**cDNA, FLJ94440, highly similar to Homo sapiens chaperonin containing TCP1, subunit 6A (zeta 1)(CCT6A), mRNA (B2R9K8), Homo sapiens**

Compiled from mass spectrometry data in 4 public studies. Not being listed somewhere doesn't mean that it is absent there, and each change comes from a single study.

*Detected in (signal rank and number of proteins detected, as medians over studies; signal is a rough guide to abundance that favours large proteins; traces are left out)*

• T2 cells: #180 of 4700 (1 study)
• gingival fibroblasts (Homo sapiens with Human alphaherpesvirus 1): #290 of 5200 (1 study)
• craniopharyngioma: #380 of 5300 (1 study)
• T24 cells: #3400 of 5700 (1 study)